Title: pntB, NAD(P) transhydrogenase subunit beta in Escherichia coli

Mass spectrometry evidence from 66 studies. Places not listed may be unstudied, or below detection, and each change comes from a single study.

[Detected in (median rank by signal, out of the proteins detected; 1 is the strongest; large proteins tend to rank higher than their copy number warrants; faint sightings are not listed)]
biofilm; no. 540 of 2100 (2 studies, 530 to 550)
cultured cells; no. 590 of 1700 (54 studies, middle half 390 to 760)
cultured cells (Escherichia coli with Eggerthella lenta); no. 640 of 1300 (1 study)
cultured cells (Escherichia coli with Piromyces finnis); no. 810 of 1600 (1 study)
cultured cells (Escherichia coli with Escherichia phage hildybeyeler); no. 1100 of 2400 (1 study)
cultured cells (Escherichia coli with Escherichia virus T7); no. 1400 of 2700 (1 study)

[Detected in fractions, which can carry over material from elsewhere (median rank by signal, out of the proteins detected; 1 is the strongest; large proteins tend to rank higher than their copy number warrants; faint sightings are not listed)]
cultured cells, protein aggregates; no. 62 of 2400 (1 study)
cultured cells, membrane vesicles, gradient fraction 4; no. 64 of 2000 (1 study)
cultured cells, membrane vesicles, gradient fraction 3; no. 78 of 1600 (1 study)
cultured cells, membrane vesicles, gradient fraction 5; no. 97 of 2000 (1 study)
cultured cells, membranes; no. 100 of 1600 (2 studies, 26 to 180)
cultured cells, Tris/SDS-soluble fraction; no. 68 of 650 (1 study)
cultured cells, outer membrane; no. 61 of 400 (1 study)
cultured cells, membrane vesicles, gradient fraction 6; no. 140 of 2000 (1 study)
cultured cells, Tris/Triton X-100-soluble fraction; no. 110 of 820 (1 study)
cultured cells, insoluble fraction; no. 220 of 2000 (2 studies, 93 to 340)
cultured cells, membrane vesicles, gradient fraction 7; no. 230 of 2000 (1 study)
cultured cells, inclusion bodies; no. 240 of 1100 (1 study)
cultured cells, membrane vesicles, gradient fraction 8; no. 420 of 2000 (1 study)
cultured cells, soluble fraction; no. 570 of 2100 (1 study)

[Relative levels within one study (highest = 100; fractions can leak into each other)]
fractions of cultured cells: membrane vesicles, gradient fraction 4 100, membrane vesicles, gradient fraction 3 81, membrane vesicles, gradient fraction 5 67, membrane vesicles, gradient fraction 6 48, down to membrane vesicles 19
fractions of cultured cells: Tris/SDS-soluble fraction 100, Tris/Triton X-100-soluble fraction 84

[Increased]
Escherichia coli BW25113 cells grown anaerobically in LB with nitrate; mnmA deletion vs wild type: 1.5× (n=3)
engineered formatotrophic Escherichia coli K4 strains carrying the mevalonate pathway plasmid; evolved K4Me1 vs K4e parental strain, during mevalonate production: 1.6× (n=4)
engineered formatotrophic Escherichia coli K4 strains carrying the mevalonate pathway plasmid; evolved K4Me2 vs K4e parental strain, during mevalonate production: 1.8× (n=4)
engineered formatotrophic Escherichia coli K4 strains; evolved K4Me1 vs K4e parental strain: 1.8× (n=3)
engineered formatotrophic Escherichia coli K4 strains; evolved K4Me2 vs K4e parental strain: 1.8× (n=3)
human SNU-C5 colorectal cancer cells; EPEC-0 infection (2 h) vs uninfected: 13× (n=2)
human SNU-C5 colorectal cancer cells; EPEC-1 infection (2 h) vs uninfected: 63× (n=2)
human SNU-C5 colorectal cancer cells; EPEC-2 infection (2 h) vs uninfected: 44× (n=2)
human SNU-C5 colorectal cancer cells; EPEC-1 TirAA infection (2 h) vs uninfected: 80× (n=2)

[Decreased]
Escherichia coli K-12 cells; norvaline added vs no addition, editing-deficient IleRS with clpB deletion: 2.3× (n=4)
Escherichia coli K-12 cells; valine added vs no addition, editing-deficient IleRS: 1.5× (n=4)
Escherichia coli K-12 cells; norvaline added vs no addition, editing-deficient IleRS: 2.4× (n=4)
20S particles from sucrose gradients of Escherichia coli K-12 cells vs 30S ribosomal particles from sucrose gradients of Escherichia coli K-12 cells; 20S particles vs 30S particles, both in rneΔMTS strain: 4.2× (n=3)
Escherichia coli ATCC 25922 grown to early stationary phase in Mueller-Hinton broth; nitroxoline-resistant mutant M10 vs wild type: 2.8× (n=4)
Escherichia coli K-12 MG1655 cultures; lon E240K suppressor vs rnpA49 parent, both at 30 C: 1.4× (n=2)
Escherichia coli K-12 MG1655 cultures; 5x rnpA49 amplification vs rnpA49 parent, both at 30 C: 1.3× (n=2)
Escherichia coli clinical isolate FI14 cultures in LB medium; recA deletion vs wild type, both treated with ciprofloxacin: 1.7× (n=6)
Escherichia coli K-12 MG1655 cultures in minimal medium; 0.95 mM glyphosate from start (chronic) vs vehicle control: 2.1× (n=3)
Escherichia coli BW25113 cells grown in M9 minimal medium; glucose plus casamino acids vs glucose only, wild type: 4.6× (n=3)
Escherichia coli BW25113 cells grown in M9 minimal medium; glucose plus casamino acids vs glucose only, argR deletion: 3.2× (n=3)
Escherichia coli cells grown in M9 minimal medium; strain LY177 vs strain BW25113, both in glucose: 2.5× (n=3)
Escherichia coli cells grown in M9 minimal medium; glucose plus casamino acids vs glucose only, strain LY177: 2.3× (n=3)
soluble fraction of E. coli delta metC cells grown in minimal medium to stationary phase; Resc4 expression vs natural metC expression: 3.1× (n=3)

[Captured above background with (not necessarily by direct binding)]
anti-FLAG pull-downs of peptidisc-reconstituted membrane proteome from Escherichia coli K-12 cells; PpiD-SPA pull-down vs control pull-down: 6.6× (n=6)
anti-FLAG pull-downs of peptidisc-reconstituted membrane proteome from Escherichia coli K-12 cells; SecY-SPA pull-down vs control pull-down: 2.3× (n=3)

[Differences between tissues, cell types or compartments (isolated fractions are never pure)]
Escherichia coli K-12 MG1655 cells grown in LB to early stationary phase; Tris/Triton X-100-soluble fraction vs Tris-soluble fraction: quantified only in Triton-soluble (n=3)
Escherichia coli K-12 MG1655 cells grown in LB to early stationary phase; Tris/SDS-soluble fraction vs Tris-soluble fraction: quantified only in SDS-soluble (n=3)